Title: Drosophila melanogaster Rrp46 FI06805p

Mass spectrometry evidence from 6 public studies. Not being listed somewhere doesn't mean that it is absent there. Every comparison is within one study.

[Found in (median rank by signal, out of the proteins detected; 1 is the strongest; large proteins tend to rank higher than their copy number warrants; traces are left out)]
  S2R+ cells | rank 2200 of 4200 (1 study)
  testis | rank 3500 of 5700 (1 study)
  prepupa | rank 4700 of 6900 (1 study)

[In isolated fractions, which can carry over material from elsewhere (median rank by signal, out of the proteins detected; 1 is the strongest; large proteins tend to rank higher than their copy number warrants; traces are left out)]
  embryo, nucleus | rank 710 of 3600 (1 study)

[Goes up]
  P. entomophila infection (16 h) vs uninfected, in dissected guts of adult female Drosophila melanogaster: quantified only in female 16 h infected (n=5)

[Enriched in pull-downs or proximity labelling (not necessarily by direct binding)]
  catalytic-dead FLAG-HA-dSetDB1 pull-down vs control pull-down, in anti-FLAG pull-downs from nuclear extracts of Drosophila melanogaster early embryos: 2x (n=3)